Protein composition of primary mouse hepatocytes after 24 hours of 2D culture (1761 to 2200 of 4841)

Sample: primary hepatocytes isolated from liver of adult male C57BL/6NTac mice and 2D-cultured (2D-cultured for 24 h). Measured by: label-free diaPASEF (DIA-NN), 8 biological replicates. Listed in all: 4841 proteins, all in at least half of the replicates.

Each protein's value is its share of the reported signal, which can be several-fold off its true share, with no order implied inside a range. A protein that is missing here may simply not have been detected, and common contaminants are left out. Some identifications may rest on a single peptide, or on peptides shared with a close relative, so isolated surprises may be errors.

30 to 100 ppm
gene,accession,name
Aatf,Q9JKX4,Protein AATF
Abca6,Q8K441,ATP-binding cassette sub-family A member 6
Abcf1,Q6P542,ATP-binding cassette sub-family F member 1
Acot7,Q91V12,Cytosolic acyl coenzyme A thioester hydrolase
Acp2,P24638,Lysosomal acid phosphatase
Actr3,Q99JY9,Actin-related protein 3
Afmid,Q8K4H1,Kynurenine formamidase
Aftph,Q80WT5,Aftiphilin
Aga,Q64191,N(4)-(beta-N-acetylglucosaminyl)-L-asparaginase
Agpat2,Q8K3K7,1-acyl-sn-glycerol-3-phosphate acyltransferase beta
Agt,P11859,Angiotensinogen
Ahctf1,Q8CJF7,Protein ELYS
Ahsa1,Q8BK64,Activator of 90 kDa heat shock protein ATPase homolog 1
Akap1,O08715,"A-kinase anchor protein 1, mitochondrial"
Akap8,Q9DBR0,A-kinase anchor protein 8
Akt1s1,Q9D1F4,Proline-rich AKT1 substrate 1
Aldoc,P05063,Fructose-bisphosphate aldolase C
Ambp,Q07456,Protein AMBP
Amfr,Q9R049,E3 ubiquitin-protein ligase AMFR
Ap2b1,Q9DBG3,AP-2 complex subunit beta
Ap2m1,P84091,AP-2 complex subunit mu
Apex1,P28352,DNA repair nuclease/redox regulator APEX1
Arcn1,Q5XJY5,Coatomer subunit delta
Arf4,P61750,ADP-ribosylation factor 4
Armc1,Q9D7A8,Armadillo repeat-containing protein 1
Arpc1a,Q9R0Q6,Actin-related protein 2/3 complex subunit 1A
Arpc1b,Q9WV32,Actin-related protein 2/3 complex subunit 1B
Arpin,Q9D0A3,Arpin
Asrgl1,Q8C0M9,Isoaspartyl peptidase/L-asparaginase
Atg5,Q99J83,Autophagy protein 5
Atg7,Q9D906,Ubiquitin-like modifier-activating enzyme ATG7
Atic,Q9CWJ9,Bifunctional purine biosynthesis protein ATIC
Atl2,Q6PA06,Atlastin-2
Atp6v0a1,Q9Z1G4,V-type proton ATPase 116 kDa subunit a 1
Atp6v1b2,P62814,"V-type proton ATPase subunit B, brain isoform"
Atxn10,P28658,Ataxin-10
Atxn2,O70305,Ataxin-2
Babam1,Q3UI43,BRISC and BRCA1-A complex member 1
Bag1,Q60739,BAG family molecular chaperone regulator 1
Baiap2,Q8BKX1,BAR/IMD domain-containing adapter protein 2
Bbox1,Q924Y0,Gamma-butyrobetaine dioxygenase
Bcas2,Q9D287,Pre-mRNA-splicing factor SPF27
Bcl2l1,Q64373,Bcl-2-like protein 1
Bet1l,O35153,BET1-like protein
Borcs5,Q9D920,BLOC-1-related complex subunit 5
Bpnt1,Q9Z0S1,"3'(2'),5'-bisphosphate nucleotidase 1"
Bsdc1,Q80Y55,BSD domain-containing protein 1
C2cd2l,Q80X80,Phospholipid transfer protein C2CD2L
C4b,P01029,Complement C4-B
Ca2,P00920,Carbonic anhydrase 2
Cap1,P40124,Adenylyl cyclase-associated protein 1
Cars1,Q9ER72,"Cysteine--tRNA ligase, cytoplasmic"
Casp8,O89110,Caspase-8
Ccdc6,D3YZP9,Coiled-coil domain-containing protein 6
Ccdc90b,Q8C3X2,"Coiled-coil domain-containing protein 90B, mitochondrial"
Ccny,Q8BGU5,Cyclin-Y
Cct7,P80313,T-complex protein 1 subunit eta
Cd36,Q08857,Platelet glycoprotein 4
Cd9,P40240,CD9 antigen
Cdc42,P60766,Cell division control protein 42 homolog
Cdc42ep1,Q91W92,Cdc42 effector protein 1
Cdkn1b,P46414,Cyclin-dependent kinase inhibitor 1B
Cdkn2aip,Q8BI72,CDKN2A-interacting protein
Cep43,Q66JX5,Centrosomal protein 43
Cetn3,O35648,Centrin-3
Cgnl1,Q6AW69,Cingulin-like protein 1
Chchd1,Q9CQA6,Small ribosomal subunit protein mS37
Chchd7,Q8K2Q5,Coiled-coil-helix-coiled-coil-helix domain-containing protein 7
Chmp5,Q9D7S9,Charged multivesicular body protein 5
Chordc1,Q9D1P4,Cysteine and histidine-rich domain-containing protein 1
Churc1,Q6DG52,Protein Churchill
Ciao2b,Q9D187,Cytosolic iron-sulfur assembly component 2B
Ciapin1,Q8WTY4,Anamorsin
Ckap5,A2AGT5,Cytoskeleton-associated protein 5
Clip1,Q922J3,CAP-Gly domain-containing linker protein 1
Cluh,Q5SW19,Clustered mitochondria protein homolog
Cmpk2,Q3U5Q7,"UMP-CMP kinase 2, mitochondrial"
Cnpy4,Q8BQ47,Protein canopy homolog 4
COA4,Q8BT51,"Cytochrome c oxidase assembly factor 4 homolog, mitochondrial"
Coa5,Q99M07,Cytochrome c oxidase assembly factor 5
Coa6,Q8BGD8,Cytochrome c oxidase assembly factor 6 homolog
Commd10,Q8JZY2,COMM domain-containing protein 10
Commd8,Q9CZG3,COMM domain-containing protein 8
Commd9,Q8K2Q0,COMM domain-containing protein 9
Cope,O89079,Coatomer subunit epsilon
Cops2,P61202,COP9 signalosome complex subunit 2
Coq3,Q8BMS4,"Ubiquinone biosynthesis O-methyltransferase, mitochondrial"
Cox7c,P17665,"Cytochrome c oxidase subunit 7C, mitochondrial"
Cp,Q61147,Ceruloplasmin
Cpq,Q9WVJ3,Carboxypeptidase Q
Cpsf6,Q6NVF9,Cleavage and polyadenylation specificity factor subunit 6
Cpt1a,P97742,"Carnitine O-palmitoyltransferase 1, liver isoform"
Creb1,Q01147,Cyclic AMP-responsive element-binding protein 1
Crk,Q64010,Adapter molecule crk
Crot,Q9DC50,Peroxisomal carnitine O-octanoyltransferase
Csnk1d,Q9DC28,Casein kinase I isoform delta
Ctsf,Q9R013,Cathepsin F
Cwc15,Q9JHS9,Spliceosome-associated protein CWC15 homolog
Cyp4f14,Q9EP75,Leukotriene-B4 omega-hydroxylase 3
Cyp51a1,Q8K0C4,Lanosterol 14-alpha demethylase
Dctpp1,Q9QY93,dCTP pyrophosphatase 1
Ddx39b,Q9Z1N5,Spliceosome RNA helicase Ddx39b
Ddx3x,Q62167,ATP-dependent RNA helicase DDX3X
Ddx6,P54823,Probable ATP-dependent RNA helicase DDX6
Derl1,Q99J56,Derlin-1
Des,P31001,Desmin
Dnajb1,Q9QYJ3,DnaJ homolog subfamily B member 1
Dnajb2,Q9QYI5,DnaJ homolog subfamily B member 2
Dnajb6/Dnajb2,O54946,DnaJ homolog subfamily B member 6
Dnajc1,Q61712,DnaJ homolog subfamily C member 1
Dnajc2,P54103,DnaJ homolog subfamily C member 2
Dnajc3,Q91YW3,DnaJ homolog subfamily C member 3
Dsg2,O55111,Desmoglein-2
Dsp,E9Q557,Desmoplakin
Dtnbp1,Q91WZ8,Dysbindin
Dtx3l,Q3UIR3,E3 ubiquitin-protein ligase DTX3L
Ebna1bp2,Q9D903,Probable rRNA-processing protein EBP2
Ebp,P70245,"3-beta-hydroxysteroid-Delta(8),Delta(7)-isomerase"
Echdc1,Q9D9V3,Ethylmalonyl-CoA decarboxylase
Edc4,Q3UJB9,Enhancer of mRNA-decapping protein 4
Ehd1,Q9WVK4,EH domain-containing protein 1
Ei24,Q61070,Etoposide-induced protein 2.4
Eif3b,Q8JZQ9,Eukaryotic translation initiation factor 3 subunit B
Eif4g2,Q62448,Eukaryotic translation initiation factor 4 gamma 2
Emc7,Q9EP72,Endoplasmic reticulum membrane protein complex subunit 7
Enpp1,P06802,Ectonucleotide pyrophosphatase/phosphodiesterase family member 1
Eprs1,Q8CGC7,Bifunctional glutamate/proline--tRNA ligase
Erap1,Q9EQH2,Endoplasmic reticulum aminopeptidase 1
Ergic3,Q9CQE7,Endoplasmic reticulum-Golgi intermediate compartment protein 3
Etfrf1,Q91V16,Electron transfer flavoprotein regulatory factor 1
Fam83h,Q148V8,Protein FAM83H
Fam98b,Q80VD1,Protein FAM98B
Farsa,Q8C0C7,Phenylalanine--tRNA ligase alpha subunit
Fbl,P35550,rRNA 2'-O-methyltransferase fibrillarin
Fdxr,Q61578,"NADPH:adrenodoxin oxidoreductase, mitochondrial"
Fez2,Q6TYB5,Fasciculation and elongation protein zeta-2
Flnc,Q8VHX6,Filamin-C
Flot1,O08917,Flotillin-1
Fn1,P11276,Fibronectin
Fnbp4,Q6ZQ03,Formin-binding protein 4
Gba1,P17439,Lysosomal acid glucosylceramidase
Gchfr,P99025,GTP cyclohydrolase 1 feedback regulatory protein
Gckr,Q91X44,Glucokinase regulatory protein
Gfm1,Q8K0D5,"Elongation factor G, mitochondrial"
Ghitm,Q91VC9,Growth hormone-inducible transmembrane protein
Gid8,Q9D7M1,Glucose-induced degradation protein 8 homolog
Gigyf2,Q6Y7W8,GRB10-interacting GYF protein 2
Gltpd2,Q8K0R6,Glycolipid transfer protein domain-containing protein 2
Gnb1,P62874,Guanine nucleotide-binding protein G(I)/G(S)/G(T) subunit beta-1
Golga3,P55937,Golgin subfamily A member 3
Golga4,Q91VW5,Golgin subfamily A member 4
Golga5,Q9QYE6,Golgin subfamily A member 5
Gprin3,Q8BWS5,G protein-regulated inducer of neurite outgrowth 3
Grwd1,Q810D6,Glutamate-rich WD repeat-containing protein 1
Gsn,P13020,Gelsolin
Gspt2/Gspt1,Q149F3,Eukaryotic peptide chain release factor GTP-binding subunit ERF3B
Gstm7,Q80W21,Glutathione S-transferase Mu 7
Gstt3,Q99L20,Glutathione S-transferase theta-3
Gtf2a1,Q99PM3,Transcription initiation factor IIA subunit 1
Gtf2f1,Q3THK3,General transcription factor IIF subunit 1
Gys2,Q8VCB3,"Glycogen [starch] synthase, liver"
Hdgfl2,Q3UMU9,Hepatoma-derived growth factor-related protein 2
Hexim1,Q8R409,Protein HEXIM1
Hgh1,Q8C3I8,Protein HGH1 homolog
Higd1a,Q9JLR9,"HIG1 domain family member 1A, mitochondrial"
Hm13,Q9D8V0,Signal peptide peptidase
Hmcn1,D3YXG0,Hemicentin-1
Hmgcs1,Q8JZK9,"Hydroxymethylglutaryl-CoA synthase, cytoplasmic"
Hopx,Q8R1H0,Homeodomain-only protein
Hras,Q61411,GTPase HRas
Hsd17b2,P51658,Estradiol 17-beta-dehydrogenase 2
Hsd17b7,O88736,3-keto-steroid reductase/17-beta-hydroxysteroid dehydrogenase 7
Hspa4l,P48722,Heat shock 70 kDa protein 4L
Hsph1,Q61699,Heat shock protein 105 kDa
Htatip2,Q9Z2G9,Protein HTATIP2
Ido2,Q8R0V5,"Indoleamine 2,3-dioxygenase 2"
Ifitm2,Q99J93,Interferon-induced transmembrane protein 2
Igf2r,Q07113,Cation-independent mannose-6-phosphate receptor
Ikbkg,O88522,NF-kappa-B essential modulator
Ilk,O55222,Scaffold protein ILK
Impa1,O55023,Inositol monophosphatase 1
Ipo5,Q8BKC5,Importin-5
Isoc2b,Q9DCC7,Isochorismatase domain-containing protein 2B
Junb,P09450,Transcription factor JunB
Kars1,Q99MN1,Lysine--tRNA ligase
Kif5b,Q61768,Kinesin-1 heavy chain
Klc2/Klc4,O88448,Kinesin light chain 2
Kpna4,O35343,Importin subunit alpha-3
Kpna6/Kpna1,O35345,Importin subunit alpha-7
L2hgdh,Q91YP0,"L-2-hydroxyglutarate dehydrogenase, mitochondrial"
Lclat1,Q3UN02,Lysocardiolipin acyltransferase 1
Lemd2,Q6DVA0,LEM domain-containing protein 2
Lgals3bp,Q07797,Galectin-3-binding protein
Lias,Q99M04,"Lipoyl synthase, mitochondrial"
Lsr,Q99KG5,Lipolysis-stimulated lipoprotein receptor
Lypla2,Q9WTL7,Acyl-protein thioesterase 2
Lyrm4,Q8K215,LYR motif-containing protein 4
Maff,O54791,Transcription factor MafF
Man2b2,O54782,Epididymis-specific alpha-mannosidase
Map2k1/Map2k2,P31938,Dual specificity mitogen-activated protein kinase kinase 1
Map7,O88735,Ensconsin
Mat2b,Q99LB6,Methionine adenosyltransferase 2 subunit beta
Mbl1,P39039,Mannose-binding protein A
Mecp2,Q9Z2D6,Methyl-CpG-binding protein 2
Mindy1,Q76LS9,Ubiquitin carboxyl-terminal hydrolase MINDY-1
Mlycd,Q99J39,"Malonyl-CoA decarboxylase, mitochondrial"
Mphosph10,Q810V0,U3 small nucleolar ribonucleoprotein protein MPP10
Mri1,Q9CQT1,Methylthioribose-1-phosphate isomerase
Mrpl11,Q9CQF0,Large ribosomal subunit protein uL11m
Mrpl24,Q9CQ06,Large ribosomal subunit protein uL24m
Mrpl28,Q9D1B9,Large ribosomal subunit protein bL28m
Mrpl32,Q9DCI9,Large ribosomal subunit protein bL32m
Mrpl38,Q8K2M0,Large ribosomal subunit protein mL38
Mrpl4,Q9DCU6,Large ribosomal subunit protein uL4m
Mrpl46,Q9EQI8,Large ribosomal subunit protein mL46
Mrpl54,Q9CPW3,Large ribosomal subunit protein mL54
Mrps16,Q9CPX7,Small ribosomal subunit protein bS16m
Mrps24,Q9CQV5,Small ribosomal subunit protein uS3m
Mrps7,Q80X85,Small ribosomal subunit protein uS7m
Mrps9,Q9D7N3,Small ribosomal subunit protein uS9m
Mtus1,Q5HZI1,Microtubule-associated tumor suppressor 1 homolog
Mtx2,O88441,Metaxin-2
Myef2,Q8C854,Myelin expression factor 2
Myo18a,Q9JMH9,Unconventional myosin-XVIIIa
Naaa,Q9D7V9,N-acylethanolamine-hydrolyzing acid amidase
Naga,Q9QWR8,Alpha-N-acetylgalactosaminidase
Nat2,P50295,Arylamine N-acetyltransferase 2
Ncald,Q91X97,Neurocalcin-delta
Ncstn,P57716,Nicastrin
Ndufa3,Q9CQ91,NADH dehydrogenase [ubiquinone] 1 alpha subcomplex subunit 3
Ndufaf7,Q9CWG8,"Protein arginine methyltransferase NDUFAF7, mitochondrial"
Ndufb2,Q9CPU2,"NADH dehydrogenase [ubiquinone] 1 beta subcomplex subunit 2, mitochondrial"
Nedd4,P46935,E3 ubiquitin-protein ligase NEDD4
Nedd8,P29595,Ubiquitin-like protein NEDD8
Nefh/Vim/Des,P19246,Neurofilament heavy polypeptide
Nenf,Q9CQ45,Neudesin
Neu1,O35657,Sialidase-1
Nhp2,Q9CRB2,H/ACA ribonucleoprotein complex subunit 2
Nit1,Q8VDK1,Deaminated glutathione amidase
Nmt1,O70310,Glycylpeptide N-tetradecanoyltransferase 1
Nnmt,O55239,Nicotinamide N-methyltransferase
Nop16,Q9CPT5,Nucleolar protein 16
Nop2,Q922K7,28S rRNA (cytosine-C(5))-methyltransferase
Nploc4,P60670,Nuclear protein localization protein 4 homolog
Nptn,P97300,Neuroplastin
Nsun2,Q1HFZ0,RNA cytosine C(5)-methyltransferase NSUN2
Nubp1,Q9R060,Cytosolic Fe-S cluster assembly factor NUBP1
Nucks1,Q80XU3,Nuclear ubiquitous casein and cyclin-dependent kinase substrate 1
Nudt8,Q9CR24,Mitochondrial coenzyme A diphosphatase NUDT8
Nup214,Q80U93,Nuclear pore complex protein Nup214
Nup58,Q8R332,Nucleoporin p58/p45
Ociad2,Q9D8W7,OCIA domain-containing protein 2
Ola1,Q9CZ30,Obg-like ATPase 1
Osbpl8,B9EJ86,Oxysterol-binding protein-related protein 8
Otud6b,Q8K2H2,Deubiquitinase OTUD6B
Papss2,O88428,Bifunctional 3'-phosphoadenosine 5'-phosphosulfate synthase 2
Parva,Q9EPC1,Alpha-parvin
Pcna,P17918,Proliferating cell nuclear antigen
Pds5b,Q4VA53,Sister chromatid cohesion protein PDS5 homolog B
Pdxdc1,Q99K01,Pyridoxal-dependent decarboxylase domain-containing protein 1
Pdxk,Q8K183,Pyridoxal kinase
Pea15,Q62048,Astrocytic phosphoprotein PEA-15
Pex16,Q91XC9,Peroxisomal membrane protein PEX16
Pex39,Q9D727,Peroxisomal biogenesis factor 39
Phactr4,Q501J7,Phosphatase and actin regulator 4
Phax,Q9JJT9,Phosphorylated adapter RNA export protein
Phf5a,P83870,PHD finger-like domain-containing protein 5A
Phldb2,Q8K1N2,Pleckstrin homology-like domain family B member 2
Picalm,Q7M6Y3,Phosphatidylinositol-binding clathrin assembly protein
Pin4,Q9CWW6,Peptidyl-prolyl cis-trans isomerase NIMA-interacting 4
Plxnb3,Q9QY40,Plexin-B3
Pmpca,Q9DC61,Mitochondrial-processing peptidase subunit alpha
Pmpcb,Q9CXT8,Mitochondrial-processing peptidase subunit beta
Pnpla8,Q8K1N1,Calcium-independent phospholipase A2-gamma
Polr1c,P52432,DNA-directed RNA polymerases I and III subunit RPAC1
Polr2c,P97760,DNA-directed RNA polymerase II subunit RPB3
Pomp,Q9CQT5,Proteasome maturation protein
Ppie,Q9QZH3,Peptidyl-prolyl cis-trans isomerase E
Ppp1r2,Q9DCL8,Protein phosphatase inhibitor 2
Ppp2ca,P63330,Serine/threonine-protein phosphatase 2A catalytic subunit alpha isoform
Prpf3,Q922U1,U4/U6 small nuclear ribonucleoprotein Prp3
Psma3,O70435,Proteasome subunit alpha type-3
Psma4,Q9R1P0,Proteasome subunit alpha type-4
Psma6,Q9QUM9,Proteasome subunit alpha type-6
Psma7,Q9Z2U0,Proteasome subunit alpha type-7
Psmd5,Q8BJY1,26S proteasome non-ATPase regulatory subunit 5
Ptcd3,Q14C51,Small ribosomal subunit protein mS39
Pter,Q60866,N-acetyltaurine hydrolase
Ptgr3,Q8BGC4,Prostaglandin reductase-3
Ptk2,P34152,Focal adhesion kinase 1
Ptrh2,Q8R2Y8,"Peptidyl-tRNA hydrolase 2, mitochondrial"
Pts,Q9R1Z7,6-pyruvoyl tetrahydrobiopterin synthase
Q91Z58,Q91Z58,Uncharacterized protein C6orf132 homolog
Q9CWU4,Q9CWU4,UPF0690 protein C1orf52 homolog
Qars1,Q8BML9,Glutamine--tRNA ligase
Rab2a,P53994,Ras-related protein Rab-2A
Rab6a,P35279,Ras-related protein Rab-6A
Rabep1,O35551,Rab GTPase-binding effector protein 1
Rabep2,Q91WG2,Rab GTPase-binding effector protein 2
Rabif,Q91X96,Guanine nucleotide exchange factor MSS4
Rac1,P63001,Ras-related C3 botulinum toxin substrate 1
Rai14,Q9EP71,Ankycorbin
Rala,P63321,Ras-related protein Ral-A
Ramac,Q9CQY2,RNA guanine-N7 methyltransferase activating subunit
Ranbp2,Q9ERU9,E3 SUMO-protein ligase RanBP2
Rapgef2,Q8CHG7,Rap guanine nucleotide exchange factor 2
Rars1,Q9D0I9,"Arginine--tRNA ligase, cytoplasmic"
Rasgrf1,P27671,Ras-specific guanine nucleotide-releasing factor 1
Rbm15,Q0VBL3,RNA-binding protein 15
Rbm17,Q8JZX4,Splicing factor 45
Rbm39,Q8VH51,RNA-binding protein 39
Rbm4/Rbm4b,Q8C7Q4,RNA-binding protein 4
Rbp1,Q00915,Retinol-binding protein 1
Rbp4,Q00724,Retinol-binding protein 4
Rcn1,Q05186,Reticulocalbin-1
Relch,Q148V7,RAB11-binding protein RELCH
Reps2,Q80XA6,RalBP1-associated Eps domain-containing protein 2
Rhoa,Q9QUI0,Transforming protein RhoA
Rnaset2a/Rnaset2b,C0HKG5,Ribonuclease T2-A
Rnf114,Q9ET26,E3 ubiquitin-protein ligase RNF114
Rnf25,Q9QZR0,E3 ubiquitin-protein ligase RNF25
Rpl32,P62911,Large ribosomal subunit protein eL32
Rpl35,Q6ZWV7,Large ribosomal subunit protein uL29
Rpl38,Q9JJI8,Large ribosomal subunit protein eL38
Rprd1b,Q9CSU0,Regulation of nuclear pre-mRNA domain-containing protein 1B
Rps24,P62849,Small ribosomal subunit protein eS24
Rps29,P62274,Small ribosomal subunit protein uS14
Rrp1,P56183,Ribosomal RNA processing protein 1 homolog A
Rrs1,Q9CYH6,Ribosome biogenesis regulatory protein homolog
Ruvbl1,P60122,RuvB-like 1
Ruvbl2,Q9WTM5,RuvB-like 2
S100a10,P08207,Protein S100-A10
Sacm1l,Q9EP69,Phosphatidylinositol-3-phosphatase SAC1
Safb2,Q80YR5,Scaffold attachment factor B2
Sart1,Q9Z315,U4/U6.U5 tri-snRNP-associated protein 1
Scfd1,Q8BRF7,Sec1 family domain-containing protein 1
Sco1,Q5SUC9,"Protein SCO1 homolog, mitochondrial"
Scrn2,Q8VCA8,Secernin-2
Sdf4,Q61112,45 kDa calcium-binding protein
Sdhc,Q9CZB0,"Succinate dehydrogenase cytochrome b560 subunit, mitochondrial"
Sec13,Q9D1M0,Protein SEC13 homolog
Sec22b,O08547,Vesicle-trafficking protein SEC22b
Sec24a,Q3U2P1,Protein transport protein Sec24A
Selenoo,Q9DBC0,"Protein adenylyltransferase SelO, mitochondrial"
Serpine1,P22777,Plasminogen activator inhibitor 1
Serpinf2,Q61247,Alpha-2-antiplasmin
Sfr1,Q8BP27,Swi5-dependent recombination DNA repair protein 1 homolog
Sigirr,Q9JLZ8,Single Ig IL-1-related receptor
Slc16a1,P53986,Monocarboxylate transporter 1
Slc25a10,Q9QZD8,Mitochondrial dicarboxylate carrier
Slc25a11,Q9CR62,Mitochondrial 2-oxoglutarate/malate carrier protein
Slc27a4,Q91VE0,Long-chain fatty acid transport protein 4
Slc29a1,Q9JIM1,Equilibrative nucleoside transporter 1
Slc2a9,Q3T9X0,"Solute carrier family 2, facilitated glucose transporter member 9"
Slc38a4,Q8R1S9,Sodium-coupled neutral amino acid transporter 4
Slc4a4,O88343,Electrogenic sodium bicarbonate cotransporter 1
Slc67a1,Q78KK3,Solute carrier family 22 member 18
Slc6a12,P31651,Sodium- and chloride-dependent betaine transporter
Slco1a4/Slco1a1,Q9EP96,Solute carrier organic anion transporter family member 1A4
Slco1b2,Q9JJL3,Solute carrier organic anion transporter family member 1B2
Slmap,Q3URD3,Sarcolemmal membrane-associated protein
Sltm,Q8CH25,SAFB-like transcription modulator
Smarcc2,Q6PDG5,SWI/SNF complex subunit SMARCC2
Smc1a,Q9CU62,Structural maintenance of chromosomes protein 1A
Smndc1,Q8BGT7,Survival of motor neuron-related-splicing factor 30
Snrnp200,Q6P4T2,U5 small nuclear ribonucleoprotein 200 kDa helicase
Snrpc,Q62241,U1 small nuclear ribonucleoprotein C
Snrpe,P62305,Small nuclear ribonucleoprotein E
Snx9,Q91VH2,Sorting nexin-9
Sorbs1,Q62417,Sorbin and SH3 domain-containing protein 1
Spag7,Q7TNE3,Sperm-associated antigen 7
Sqor,Q9R112,"Sulfide:quinone oxidoreductase, mitochondrial"
Srp54,P14576,Signal recognition particle subunit SRP54
Ssu72,Q9CY97,RNA polymerase II subunit A C-terminal domain phosphatase SSU72
Stau1,Q9Z108,Double-stranded RNA-binding protein Staufen homolog 1
Stim1,P70302,Stromal interaction molecule 1
Stt3b,Q3TDQ1,Dolichyl-diphosphooligosaccharide--protein glycosyltransferase subunit STT3B
Stub1,Q9WUD1,E3 ubiquitin-protein ligase CHIP
Stx16,Q8BVI5,Syntaxin-16
Stx6,Q9JKK1,Syntaxin-6
Sugt1,Q9CX34,Protein SGT1 homolog
Sult1b1,Q9QWG7,Sulfotransferase 1B1
Sult2a2/Sult2a1,P50236,Sulfotransferase 2A2
Sumf2,Q8BPG6,Inactive C-alpha-formylglycine-generating enzyme 2
Syncrip,Q7TMK9,Heterogeneous nuclear ribonucleoprotein Q
Syne3,Q4FZC9,Nesprin-3
Tardbp,Q921F2,TAR DNA-binding protein 43
Tars1,Q9D0R2,"Threonine--tRNA ligase 1, cytoplasmic"
Tax1bp1,Q3UKC1,Tax1-binding protein 1 homolog
Tbcb,Q9D1E6,Tubulin-folding cofactor B
Tcerg1,Q8CGF7,Transcription elongation regulator 1
Tcof1,O08784,Treacle protein
Tcp1,P11983,T-complex protein 1 subunit alpha
Tex264,E9Q137,Testis-expressed protein 264 homolog
Tfip11,Q9ERA6,Tuftelin-interacting protein 11
Thumpd1,Q99J36,THUMP domain-containing protein 1
Tln2,Q71LX4,Talin-2
Tma16,Q9CR02,Translation machinery-associated protein 16
Tmbim6,Q9D2C7,Bax inhibitor 1
Tmcc1,Q69ZZ6,Transmembrane and coiled-coil domains protein 1
Tmed1,Q3V009,Transmembrane emp24 domain-containing protein 1
Tmem19,Q91W52,Transmembrane protein 19
Tmem9b,Q9JJR8,Transmembrane protein 9B
Tmf1,B9EKI3,TATA element modulatory factor
Tmx1,Q8VBT0,Thioredoxin-related transmembrane protein 1
Tom1l2,Q5SRX1,TOM1-like protein 2
Tomm34,Q9CYG7,Mitochondrial import receptor subunit TOM34
Tppp,Q7TQD2,Tubulin polymerization-promoting protein
Trmt5,Q9D0C4,tRNA (guanine(37)-N(1))-methyltransferase
Tsku,Q8CBR6,Tsukushi
Ttc39c,Q8VE09,Tetratricopeptide repeat protein 39C
Ttyh2,Q3TH73,Protein tweety homolog 2
Tubb3,Q9ERD7,Tubulin beta-3 chain
Txlna,Q6PAM1,Alpha-taxilin
Txnrd2,Q9JLT4,"Thioredoxin reductase 2, mitochondrial"
U2surp,Q6NV83,U2 snRNP-associated SURP motif-containing protein
Ube2b,P63147,Ubiquitin-conjugating enzyme E2 B
Ube2g1,P62254,Ubiquitin-conjugating enzyme E2 G1
Ube2h,P62257,Ubiquitin-conjugating enzyme E2 H
Ube2m,P61082,NEDD8-conjugating enzyme Ubc12
Ubxn4,Q8VCH8,UBX domain-containing protein 4
Uggt1,Q6P5E4,UDP-glucose:glycoprotein glucosyltransferase 1
Upb1,Q8VC97,Beta-ureidopropionase
Upf1,Q9EPU0,Regulator of nonsense transcripts 1
Urod,P70697,Uroporphyrinogen decarboxylase
Vamp5,Q9Z2P8,Vesicle-associated membrane protein 5
Vcpip1,Q8CDG3,Deubiquitinating protein VCPIP1
Vma21,Q78T54,Vacuolar ATPase assembly integral membrane protein Vma21
Vma22,Q8VE99,Vacuolar ATPase assembly protein VMA22
Vps25,Q9CQ80,Vacuolar protein-sorting-associated protein 25
Vps26a,P40336,Vacuolar protein sorting-associated protein 26A
Vps28,Q9D1C8,Vacuolar protein sorting-associated protein 28 homolog
Vps35,Q9EQH3,Vacuolar protein sorting-associated protein 35
Washc1,Q8VDD8,WASH complex subunit 1
Xylb,Q3TNA1,Xylulose kinase
Ythdf2,Q91YT7,YTH domain-containing family protein 2
Zc2hc1c,Q8CCG1,Zinc finger C2HC domain-containing protein 1C
Zmat2,Q9CPW7,Zinc finger matrin-type protein 2
Znf207,Q9JMD0,BUB3-interacting and GLEBS motif-containing protein ZNF207
Zp3r,Q60736,Zona pellucida sperm-binding protein 3 receptor